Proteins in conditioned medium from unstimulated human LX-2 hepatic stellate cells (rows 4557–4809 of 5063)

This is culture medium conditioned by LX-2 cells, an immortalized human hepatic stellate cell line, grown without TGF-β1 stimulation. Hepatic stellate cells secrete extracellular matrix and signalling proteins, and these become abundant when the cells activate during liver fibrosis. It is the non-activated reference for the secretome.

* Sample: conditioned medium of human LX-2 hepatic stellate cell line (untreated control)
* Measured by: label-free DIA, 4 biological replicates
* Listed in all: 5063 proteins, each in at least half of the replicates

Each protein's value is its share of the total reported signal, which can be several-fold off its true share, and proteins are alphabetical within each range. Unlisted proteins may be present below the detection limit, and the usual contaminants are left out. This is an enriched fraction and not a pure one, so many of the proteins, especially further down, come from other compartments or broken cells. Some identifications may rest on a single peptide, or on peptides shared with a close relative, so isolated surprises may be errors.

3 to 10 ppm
Tyrosine-protein kinase ABL1 (ABL1) [P00519]: known location: cytoplasm and cytoskeleton; Short-chain specific acyl-CoA dehydrogenase, mitochondrial (ACADS) [P16219]: known location: mitochondrion; Malonate--CoA ligase ACSF3, mitochondrial (ACSF3) [Q4G176]: known location: mitochondrion; ATPase family gene 2 protein homolog A (AFG2A) [Q8NB90]: known location: cytoplasm and mitochondrion; ATPase family gene 2 protein homolog B (AFG2B) [Q9BVQ7]: known location: cytoplasm and cytoskeleton; A-kinase anchor protein 9 (AKAP9) [Q99996]: known location: Golgi and cytoplasm; RAC-alpha serine/threonine-protein kinase (AKT1) [P31749]: known location: cytoplasm and nucleus; Succinate-semialdehyde dehydrogenase, mitochondrial (ALDH5A1) [P51649]: known location: mitochondrion; Brefeldin A-inhibited guanine nucleotide-exchange protein 2 (ARFGEF2) [Q9Y6D5]: known location: cytoplasm and membrane; Arfaptin-2 (ARFIP2) [P53365]: known location: Golgi; Rho GTPase-activating protein 33 (ARHGAP33) [O14559]; AT-rich interactive domain-containing protein 2 (ARID2) [Q68CP9]: known location: nucleus; Ankyrin repeat and SOCS box protein 9 (ASB9) [Q96DX5]: known location: mitochondrion; Autophagy-related protein 2 homolog A (ATG2A) [Q2TAZ0]: known location: preautophagosomal structure membrane and lipid droplet; ATP synthase F(0) complex subunit g, mitochondrial (ATP5MG) [O75964]: known location: mitochondrion; Ataxin-3 (ATXN3) [P54252]: known location: nucleus and lysosome; Late secretory pathway protein AVL9 homolog (AVL9) [Q8NBF6]: known location: recycling endosome and membrane; Bcl-2-like protein 1 (BCL2L1) [Q07817]: known location: mitochondrion and cytoplasmic vesicle.
Neurotrophic factor BDNF precursor form (BDNF) [P23560]: known location: secreted; BCL2/adenovirus E1B 19 kDa protein-interacting protein 2 (BNIP2) [Q12982]: known location: cytoplasm and perinuclear region; Bromodomain-containing protein 2 (BRD2) [P25440]: known location: nucleus and chromosome; TATA-binding protein-associated factor 172 (BTAF1) [O14981]: known location: nucleus; Ashwin (C2orf49) [Q9BVC5]: known location: nucleus; Calcium/calmodulin-dependent protein kinase type II subunit beta (CAMK2B) [Q13554]: known location: cytoplasm and cytoskeleton; Carnosine N-methyltransferase (CARNMT1) [Q8N4J0]: known location: cytoplasm and cytosol; Programmed cell death 1 ligand 1 (CD274) [Q9NZQ7]: known location: cell membrane and early endosome membrane; Sororin (CDCA5) [Q96FF9]: known location: nucleus and chromosome; Cyclin-dependent kinase 19 (CDK19) [Q9BWU1]: known location: cytoplasm and perinuclear region; Centrosomal protein of 112 kDa (CEP112) [Q8N8E3]: known location: cytoplasm and cytoskeleton; Centrosomal protein of 192 kDa (CEP192) [Q8TEP8]: known location: cytoplasm and cytoskeleton; Centrosomal protein of 41 kDa (CEP41) [Q9BYV8]: known location: cytoplasm and cytoskeleton; Carbohydrate sulfotransferase 7 (CHST7) [Q9NS84]: known location: Golgi; Creatine kinase U-type, mitochondrial (CKMT1A) [P12532]: known location: mitochondrion; Claudin-11 (CLDN11) [O75508]: known location: cell junction and tight junction; Cellular retinoic acid-binding protein 2 (CRABP2) [P29373]: known location: cytoplasm and endoplasmic reticulum; CUE domain-containing protein 2 (CUEDC2) [Q9H467]: known location: cytoplasm and nucleus.
Pre-mRNA-splicing factor CWC22 homolog (CWC22) [Q9HCG8]: known location: nucleus; Lipoamide acyltransferase component of branched-chain alpha-keto acid dehydrogenase complex, mitochondrial (DBT) [P11182]: known location: mitochondrion; DDB1- and CUL4-associated factor 15 (DCAF15) [Q66K64]; Triacylglycerol hydrolase DDHD2 (DDHD2) [O94830]: known location: cytoplasm and cytosol; Dolichol-phosphate mannosyltransferase subunit 1 (DPM1) [O60762]: known location: endoplasmic reticulum; Dysferlin (DYSF) [O75923]: known location: cell membrane and sarcolemma; EH domain-binding protein 1 (EHBP1) [Q8NDI1]: known location: cytoplasm and membrane; Histone-lysine N-methyltransferase EHMT1 (EHMT1) [Q9H9B1]: known location: nucleus and chromosome; Protein 4.1 (EPB41) [P11171]: known location: cytoplasm and cytoskeleton; Bifunctional epoxide hydrolase 2 (EPHX2) [P34913]: known location: cytoplasm and peroxisome; EPM2A-interacting protein 1 (EPM2AIP1) [Q7L775]: known location: endoplasmic reticulum; Protein eva-1 homolog B (EVA1B) [Q9NVM1]: known location: membrane; FAS-associated factor 2 (FAF2) [Q96CS3]: known location: cytoplasm and lipid droplet; Protein FAM118B (FAM118B) [Q9BPY3]: known location: nucleus and cajal body; Extracellular serine/threonine protein kinase FAM20C (FAM20C) [Q8IXL6]: known location: Golgi and secreted; F-box/LRR-repeat protein 18 (FBXL18) [Q96ME1]; F-box/LRR-repeat protein 20 (FBXL20) [Q96IG2]: known location: cytoplasm; F-box only protein 28 (FBXO28) [Q9NVF7]: known location: chromosome and centromere.
F-box only protein 30 (FBXO30) [Q8TB52]; Peptidyl-prolyl cis-trans isomerase FKBP8 (FKBP8) [Q14318]: known location: mitochondrion; FAD synthase (FLAD1) [Q8NFF5]: known location: mitochondrion and cytoplasm; Fos-related antigen 2 (FOSL2) [P15408]: known location: nucleus; Forkhead box protein K1 (FOXK1) [P85037]: known location: nucleus and cytoplasm; FERM domain-containing protein 8 (FRMD8/FRMD8P1) [Q9BZ67]: known location: cytoplasm and cytosol; FAD-linked sulfhydryl oxidase ALR (GFER) [P55789]: known location: mitochondrion and cytoplasm; Gap junction alpha-1 protein (GJA1) [P17302]: known location: cell membrane and cell junction; Transcriptional activator GLI3 (GLI3) [P10071]: known location: nucleus and cytoplasm; General transcription factor IIH subunit 1 (GTF2H1) [P32780]: known location: nucleus; HAUS augmin-like complex subunit 1 (HAUS1) [Q96CS2]: known location: cytoplasm and cytoskeleton; HAUS augmin-like complex subunit 3 (HAUS3) [Q68CZ6]: known location: cytoplasm and cytoskeleton; HAUS augmin-like complex subunit 6 (HAUS6) [Q7Z4H7]: known location: cytoplasm and cytoskeleton; HEAT repeat-containing protein 5A (HEATR5A) [Q86XA9]; HEAT repeat-containing protein 6 (HEATR6) [Q6AI08]; Hyccin (HYCC1) [Q9BYI3]: known location: cytoplasm and cytosol; Isocitrate dehydrogenase [NAD] subunit gamma, mitochondrial (IDH3G) [P51553]: known location: mitochondrion; Interferon-induced protein with tetratricopeptide repeats 5 (IFIT5) [Q13325]: known location: cell projection and ruffle membrane.
Interferon-induced transmembrane protein 3 (IFITM3) [Q01628]: known location: cell membrane and late endosome membrane; Interferon-related developmental regulator 1 (IFRD1) [O00458]; Interferon-related developmental regulator 2 (IFRD2) [Q12894]; Integrator complex subunit 5 (INTS5) [Q6P9B9]: known location: nucleus and cytoplasm; Integrator complex subunit 6 (INTS6) [Q9UL03]: known location: nucleus and chromosome; IQ motif and SEC7 domain-containing protein 2 (IQSEC2) [Q5JU85]: known location: cytoplasm; Integrin alpha-4 (ITGA4) [P13612]: known location: membrane; Integrin alpha-7 (ITGA7) [Q13683]: known location: membrane; Immunoglobulin J chain (JCHAIN) [P01591]: known location: secreted; Kelch repeat and BTB domain-containing protein 2 (KBTBD2) [Q8IY47]; Lysine-specific demethylase 4A (KDM4A) [O75164]: known location: nucleus; 3-ketodihydrosphingosine reductase (KDSR) [Q06136]: known location: endoplasmic reticulum; Kinesin-like protein KIF13A (KIF13A) [Q9H1H9]: known location: cytoplasm and cytoskeleton; Kinesin-like protein KIF14 (KIF14) [Q15058]: known location: nucleus and cytoplasm; Kinesin-like protein KIF1B (KIF1B) [O60333]: known location: cytoplasm and cytoskeleton; Kinesin-like protein KIF3A (KIF3A) [Q9Y496]: known location: cytoplasm and cytoskeleton; Laminin subunit alpha-3 (LAMA3) [Q16787]: known location: secreted and extracellular space; Lipid droplet-associated hydrolase (LDAH) [Q9H6V9]: known location: lipid droplet and endoplasmic reticulum.
Lipase maturation factor 2 (LMF2) [Q9BU23]: known location: endoplasmic reticulum; Endoplasmic reticulum junction formation protein lunapark (LNPK) [Q9C0E8]: known location: endoplasmic reticulum; Low-density lipoprotein receptor-related protein 8 (LRP8) [Q14114]: known location: cell membrane and secreted; Mediator of RNA polymerase II transcription subunit 22 (MED22) [Q15528]: known location: nucleus; Myocyte-specific enhancer factor 2D (MEF2D) [Q14814]: known location: nucleus; [F-actin]-monooxygenase MICAL1 (MICAL1) [Q8TDZ2]: known location: cytoplasm and cytoskeleton; MHC class I polypeptide-related sequence B (MICB) [Q29980]: known location: cell membrane; Matrilysin (MMP7) [P09237]: known location: secreted and extracellular space; Protein MROH8 (MROH8) [Q9H579]; Large ribosomal subunit protein mL46 (MRPL46) [Q9H2W6]: known location: mitochondrion; Large ribosomal subunit protein mL53 (MRPL53) [Q96EL3]: known location: mitochondrion; Small ribosomal subunit protein bS6m (MRPS6) [P82932]: known location: mitochondrion; Myocardin-related transcription factor A (MRTFA) [Q969V6]: known location: cytoplasm and nucleus; Mitochondrial carrier homolog 1 (MTCH1) [Q9NZJ7]: known location: mitochondrion; Peptide chain release factor 1-like, mitochondrial (MTRF1L) [Q9UGC7]: known location: mitochondrion; Myelin regulatory factor (MYRF) [Q9Y2G1]: known location: endoplasmic reticulum and nucleus; N-alpha-acetyltransferase 40 (NAA40) [Q86UY6]: known location: cytoplasm and nucleus; Nascent polypeptide-associated complex subunit alpha-2 (NACA2) [Q9H009]: known location: cytoplasm and nucleus.
Neuron navigator 1 (NAV1) [Q8NEY1]: known location: cytoplasm and cytoskeleton; NADH dehydrogenase [ubiquinone] flavoprotein 1, mitochondrial (NDUFV1) [P49821]: known location: mitochondrion; Nuclear factor 1 X-type (NFIX) [Q14938]: known location: nucleus; Nucleolar protein 6 (NOL6) [Q9H6R4]: known location: nucleus and nucleolus; Nucleolar protein 9 (NOP9) [Q86U38]; Neurogenic locus notch homolog protein 3 (NOTCH3) [Q9UM47]: known location: cell membrane and nucleus; Glucocorticoid receptor (NR3C1) [P04150]: known location: cytoplasm and nucleus; Histone-lysine N-methyltransferase NSD2 (NSD2) [O96028]: known location: nucleus and chromosome; Cancer-related nucleoside-triphosphatase (NTPCR) [Q9BSD7]; NAD-capped RNA hydrolase NUDT12 (NUDT12) [Q9BQG2]: known location: cytoplasm and peroxisome; Overexpressed in colon carcinoma 1 protein (OCC1) [Q8TAD7]; 2-oxoglutarate and iron-dependent oxygenase domain-containing protein 3 (OGFOD3) [Q6PK18]: known location: membrane; Origin recognition complex subunit 3 (ORC3) [Q9UBD5]: known location: nucleus and chromosome; Oxysterol-binding protein-related protein 2 (OSBPL2) [Q9H1P3]: known location: cytoplasm and cytosol; Protein kinase C and casein kinase substrate in neurons protein 3 (PACSIN3) [Q9UKS6]: known location: cytoplasm and cell membrane; Partitioning defective 3 homolog (PARD3) [Q8TEW0]: known location: cytoplasm and endomembrane system; Poly [ADP-ribose] polymerase 2 (PARP2) [Q9UGN5]: known location: nucleus and chromosome; Pericentriolar material 1 protein (PCM1) [Q15154]: known location: cytoplasm and cytoskeleton.
PHD finger protein 3 (PHF3) [Q92576]; PH-interacting protein (PHIP) [Q8WWQ0]: known location: nucleus; Phosphatidylinositol 4-kinase alpha (PI4KA) [P42356]: known location: cytoplasm and cell membrane; Bifunctional polynucleotide phosphatase/kinase (PNKP) [Q96T60]: known location: nucleus and chromosome; Protein phosphatase 1E (PPM1E) [Q8WY54]: known location: nucleus and cytoplasm; Serine/threonine-protein phosphatase 6 regulatory subunit 2 (PPP6R2) [O75170]: known location: cytoplasm; cAMP-dependent protein kinase catalytic subunit beta (PRKACB) [P22694]: known location: cytoplasm and cell membrane; 2-phosphoxylose phosphatase 1 (PXYLP1) [Q8TE99]: known location: Golgi; Rab11 family-interacting protein 1 (RAB11FIP1) [Q6WKZ4]: known location: recycling endosome and cytoplasmic vesicle; Ras GTPase-activating protein nGAP (RASAL2) [Q9UJF2]; RNA-binding protein 42 (RBM42) [Q9BTD8]: known location: nucleus and cytoplasm; RNA-binding motif protein, Y chromosome, family 1 member B (RBMY1B/RBMY1E/RBMY1D/…) [A6NDE4]: known location: nucleus; Tumor necrosis factor receptor superfamily member 19L (RELT) [Q969Z4]: known location: cell membrane and cytoplasm; RNA exonuclease 4 (REXO4) [Q9GZR2]: known location: nucleus and nucleolus; Regulator of G-protein signaling 20 (RGS20) [O76081]: known location: membrane and nucleus; Receptor-interacting serine/threonine-protein kinase 1 (RIPK1) [Q13546]: known location: cytoplasm and cell membrane; E3 ubiquitin-protein ligase RNF123 (RNF123) [Q5XPI4]: known location: cytoplasm; RING finger protein 214 (RNF214) [Q8ND24].
RPA-interacting protein (RPAIN) [Q86UA6]: known location: cytoplasm and nucleus; SAM and SH3 domain-containing protein 1 (SASH1) [O94885]: known location: cytoplasm; SR-related and CTD-associated factor 8 (SCAF8) [Q9UPN6]: known location: nucleus; Sec1 family domain-containing protein 2 (SCFD2) [Q8WU76]; Syndecan-2 (SDC2) [P34741]: known location: membrane; Splicing factor, suppressor of white-apricot homolog (SFSWAP) [Q12872]: known location: nucleus; SH3 domain-binding protein 2 (SH3BP2) [P78314]; Protein shisa-4 (SHISA4) [Q96DD7]: known location: membrane; NAD-dependent protein deacetylase sirtuin-3, mitochondrial (SIRT3) [Q9NTG7]: known location: mitochondrion; Superkiller complex protein 2 (SKIC2) [Q15477]: known location: nucleus and cytoplasm; Large neutral amino acids transporter small subunit 1 (SLC7A5) [Q01650]: known location: apical cell membrane and cell membrane; Stromal membrane-associated protein 2 (SMAP2) [Q8WU79]: known location: cytoplasm; SWI/SNF-related matrix-associated actin-dependent regulator of chromatin subfamily A containing DEAD/H box 1 (SMARCAD1) [Q9H4L7]: known location: nucleus and chromosome; Sorting nexin-17 (SNX17) [Q15036]: known location: cytoplasm and early endosome; Sorting nexin-18 (SNX18) [Q96RF0]: known location: endomembrane system and endosome membrane; Cytospin-B (SPECC1) [Q5M775]: known location: nucleus and membrane; Mitochondrial inner membrane m-AAA protease component paraplegin (SPG7) [Q9UQ90]: known location: mitochondrion; Helicase SRCAP (SRCAP) [Q6ZRS2]: known location: nucleus.
Serine racemase (SRR) [Q9GZT4]; Microtubule nucleation factor SSNA1 (SSNA1) [O43805]: known location: nucleus and cytoplasm; CMP-N-acetylneuraminate-beta-galactosamide-alpha-2,3-sialyltransferase 1 (ST3GAL1) [Q11201]: known location: Golgi and secreted; Serine/threonine-protein kinase 3 (STK3) [Q13188]: known location: cytoplasm and nucleus; Synaptotagmin-1 (SYT1) [P21579]: known location: cytoplasmic vesicle and secretory vesicle membrane; TRPM8 channel-associated factor 2 (TCAF2) [A6NFQ2]: known location: cell membrane; Tyrosyl-DNA phosphodiesterase 1 (TDP1) [Q9NUW8]: known location: nucleus and cytoplasm; Telomeric repeat-binding factor 2 (TERF2) [Q15554]: known location: nucleus and chromosome; Acyl-coenzyme A thioesterase THEM4 (THEM4) [Q5T1C6]: known location: cell membrane and cell projection; Serine/threonine-protein kinase tousled-like 1 (TLK1) [Q9UKI8]: known location: nucleus; Tumor protein p63-regulated gene 1-like protein (TPRG1L) [Q5T0D9]: known location: cytoplasmic vesicle and secretory vesicle; Thyroid receptor-interacting protein 11 (TRIP11) [Q15643]: known location: Golgi and cytoplasm; Short transient receptor potential channel 4-associated protein (TRPC4AP) [Q8TEL6]: known location: cytoplasm and perinuclear region; Elongation factor Ts, mitochondrial (TSFM) [P43897]: known location: mitochondrion; Tetratricopeptide repeat protein 27 (TTC27) [Q6P3X3]; Tetratricopeptide repeat protein 5 (TTC5) [Q8N0Z6]: known location: nucleus and cytoplasm; Dual specificity protein kinase TTK (TTK) [P33981]; Tubulin--tyrosine ligase (TTL) [Q8NG68].
Thioredoxin-like protein 4B (TXNL4B) [Q9NX01]: known location: nucleus; Ubiquitin-conjugating enzyme E2 G2 (UBE2G2) [P60604]: known location: endoplasmic reticulum and lipid droplet; Ubiquitin-protein ligase E3B (UBE3B) [Q7Z3V4]: known location: postsynaptic density; Nucleolar pre-ribosomal-associated protein 1 (URB1) [O60287]: known location: nucleus and nucleolus; Vesicle transport protein USE1 (USE1) [Q9NZ43]: known location: endoplasmic reticulum; WW domain-containing adapter protein with coiled-coil (WAC) [Q9BTA9]: known location: nucleus; WD repeat-containing protein 47 (WDR47) [O94967]: known location: cytoplasm and cytoskeleton; Protein YIF1B (YIF1B) [Q5BJH7]: known location: endoplasmic reticulum and Golgi; AN1-type zinc finger protein 2B (ZFAND2B) [Q8WV99]: known location: endoplasmic reticulum; AN1-type zinc finger protein 3 (ZFAND3) [Q9H8U3]; Zinc finger MYM-type protein 3 (ZMYM3) [Q14202]: known location: nucleus; E3 ubiquitin-protein ligase ZNF598 (ZNF598) [Q86UK7]: known location: cytoplasm and cytosol; Protein zyg-11 homolog B (ZYG11B) [Q9C0D3]: known location: cytoplasm.

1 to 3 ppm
Alkyldihydroxyacetonephosphate synthase, peroxisomal (AGPS) [O00116]: known location: peroxisome; tRNA endonuclease ANKZF1 (ANKZF1) [Q9H8Y5]: known location: cytoplasm; Voltage-dependent L-type calcium channel subunit beta-3 (CACNB3) [P54284]: known location: cytoplasm; Chondroitin sulfate synthase 1 (CHSY1) [Q86X52]: known location: Golgi and secreted; ATP-dependent RNA helicase DDX51 (DDX51) [Q8N8A6]: known location: nucleus and nucleolus; Denticleless protein homolog (DTL) [Q9NZJ0]: known location: nucleus and cytoplasm; Dymeclin (DYM) [Q7RTS9]: known location: cytoplasm and Golgi; Enhancer of mRNA-decapping protein 3 (EDC3) [Q96F86]: known location: cytoplasm and p-body; Histone acetyltransferase p300 (EP300) [Q09472]: known location: cytoplasm and nucleus; DNA excision repair protein ERCC-5 (ERCC5) [P28715]: known location: nucleus and chromosome; Isoform of Q9NXK8, F-box/LRR-repeat protein 12 (FBXL12) [K7EIR3].
Fibroblast growth factor receptor-like 1 (FGFRL1) [Q8N441]: known location: membrane; Polypeptide N-acetylgalactosaminyltransferase 4 (GALNT4) [Q8N4A0]: known location: Golgi; Guanylate-binding protein 7 (GBP7/GBP4) [Q8N8V2]: known location: cytoplasmic vesicle membrane; Geminin (GMNN) [O75496]: known location: cytoplasm and nucleus; G patch domain-containing protein 8 (GPATCH8) [Q9UKJ3]; Holocytochrome c-type synthase (HCCS) [P53701]: known location: mitochondrion and membrane; Protein IMPACT (IMPACT) [Q9P2X3]: known location: cytoplasm; Integrator complex subunit 1 (INTS1) [Q8N201]: known location: nucleus; Integrator complex subunit 2 (INTS2) [Q9H0H0]: known location: nucleus and cytoplasm; Integrator complex subunit 7 (INTS7) [Q9NVH2]: known location: nucleus and chromosome; BTB/POZ domain-containing protein KCTD7 (KCTD7) [Q96MP8]: known location: cell membrane and cytoplasm.
LIM domain transcription factor LMO4 (LMO4) [P61968]; tRNA N(3)-cytidine methyltransferase METTL2B (METTL2B) [Q6P1Q9]: known location: cytoplasm; Protein MMS22-like (MMS22L) [Q6ZRQ5]: known location: nucleus and chromosome; Small ribosomal subunit protein mS27 (MRPS27) [Q92552]: known location: cytoplasm and mitochondrion; Small ribosomal subunit protein uS9m (MRPS9) [P82933]: known location: mitochondrion; Protein misato homolog 1 (MSTO1) [Q9BUK6]: known location: mitochondrion and cytoplasm; N-alpha-acetyltransferase 30 (NAA30) [Q147X3]: known location: cytoplasm and nucleus; NAD(P) transhydrogenase, mitochondrial (NNT) [Q13423]: known location: mitochondrion; Obscurin-like protein 1 (OBSL1) [O75147]: known location: cytoplasm and cytoskeleton; 2-oxoglutarate and iron-dependent oxygenase domain-containing protein 2 (OGFOD2) [Q6N063]; Plexin domain-containing protein 2 (PLXDC2) [Q6UX71]: known location: membrane.
DNA-directed RNA polymerase II subunit GRINL1A (POLR2M) [P0CAP2]: known location: nucleus; Ras-specific guanine nucleotide-releasing factor RalGPS2 (RALGPS2) [Q86X27]: known location: cytoplasm and cell membrane; REST corepressor 3 (RCOR3) [Q9P2K3]: known location: nucleus; DNA-binding protein REPIN1 (REPIN1) [Q9BWE0]: known location: nucleus and cytoplasm; Retinoic acid receptor RXR-alpha (RXRA/RXRB/RXRG) [P19793]: known location: nucleus and cytoplasm; Sacsin (SACS) [Q9NZJ4]: known location: cytoplasm; Splicing regulator SDE2 (SDE2) [Q6IQ49]: known location: nucleus and cytoplasm; Signal peptidase complex catalytic subunit SEC11A (SEC11A) [P67812]: known location: endoplasmic reticulum; Shiftless antiviral inhibitor of ribosomal frameshifting protein (SHFL) [Q9NUL5]: known location: cytoplasm and nucleus; Tricarboxylate transport protein, mitochondrial (SLC25A1) [P53007]: known location: mitochondrion; Electrogenic aspartate/glutamate antiporter SLC25A13, mitochondrial (SLC25A13) [Q9UJS0]: known location: mitochondrion.
Cyclic GMP-AMP phosphodiesterase SMPDL3A (SMPDL3A) [Q92484]: known location: secreted; Sperm-associated antigen 5 (SPAG5) [Q96R06]: known location: cytoplasm and cytoskeleton; Msx2-interacting protein (SPEN) [Q96T58]: known location: nucleus; Transcription factor SPT20 homolog (SUPT20H) [Q8NEM7]: known location: nucleus; Transcription initiation factor TFIID subunit 8 (TAF8) [Q7Z7C8]: known location: nucleus and cytoplasm; RISC-loading complex subunit TARBP2 (TARBP2) [Q15633]: known location: cytoplasm and perinuclear region; Tubulin-specific chaperone cofactor E-like protein (TBCEL) [Q5QJ74]: known location: cytoplasm and cytoskeleton; Tumor necrosis factor receptor superfamily member 1A (TNFRSF1A) [P19438]: known location: cell membrane and Golgi; Tripartite motif-containing protein 16 (TRIM16) [O95361]: known location: cytoplasm; Cytochrome b-c1 complex subunit 6, mitochondrial (UQCRH) [P07919]: known location: mitochondrion; Vacuolar protein sorting-associated protein 26C (VPS26C) [O14972]: known location: endosome.
Vacuolar protein sorting-associated protein 33B (VPS33B) [Q9H267]: known location: late endosome membrane and lysosome; Wings apart-like protein homolog (WAPL) [Q7Z5K2]: known location: nucleus and chromosome; Putative WAS protein family homolog 3 (WASH3P/WASH2P) [C4AMC7]: known location: early endosome and early endosome membrane; WD repeat-containing protein 62 (WDR62) [O43379]: known location: nucleus and cytoplasm; ATP-dependent zinc metalloprotease YME1L1 (YME1L1) [Q96TA2]: known location: mitochondrion.